Human herpesvirus 1 gB (Envelope glycoprotein B)

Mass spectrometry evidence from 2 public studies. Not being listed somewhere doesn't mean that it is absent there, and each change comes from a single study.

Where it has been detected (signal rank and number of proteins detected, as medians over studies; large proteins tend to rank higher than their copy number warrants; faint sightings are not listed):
* monocyte-derived mature dendritic cells (Homo sapiens with Human alphaherpesvirus 1) [no. 190 of 3900 (1 study)]
* mature monocyte-derived dendritic cells (Homo sapiens with human herpesvirus 1) [no. 210 of 3800 (1 study)]
* monocyte-derived mature dendritic cells (Homo sapiens with Human alphaherpesvirus 2) [no. 300 of 3900 (1 study)]
* mature monocyte-derived dendritic cells (Homo sapiens with human herpesvirus 2) [no. 300 of 3800 (1 study)]
* iPSC-derived neurons (Homo sapiens with Human alphaherpesvirus 1) [no. 1500 of 8400 (1 study)]

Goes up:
* human iPSC-derived (KOLF2.1J) neurons differentiated for 21 days | HSV-1 (MOI 0.1, 5 days) vs mock infection | 20-fold (n=3)
* human iPSC-derived (KOLF2.1J) neurons differentiated for 21 days | HSV-1 (MOI 1, 5 days) vs mock infection | 18-fold (n=3)
* human iPSC-derived (KOLF2.1J) neurons differentiated for 21 days | HSV-1 (MOI 5, 5 days) vs mock infection | 20-fold (n=3)
* monocyte-derived mature dendritic cells generated in culture from human blood | HSV-1 infection (8 h) vs mock infection | quantified only in HSV-1 8 h (n=3)